# CTHT_0002740 UDP-galactopyranose mutase-like protein in Chaetomium thermophilum

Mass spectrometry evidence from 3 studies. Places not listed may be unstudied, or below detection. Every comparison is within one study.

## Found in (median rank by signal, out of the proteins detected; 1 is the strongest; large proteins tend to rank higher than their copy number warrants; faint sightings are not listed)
• mycelium | #140 of 3700 (1 study)
• cultured cells | #370 of 5000 (1 study)

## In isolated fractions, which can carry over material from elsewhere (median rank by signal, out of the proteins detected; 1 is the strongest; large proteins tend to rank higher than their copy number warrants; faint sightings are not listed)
• cultured cells, high-molecular-weight SEC fractions | #180 of 3000 (1 study)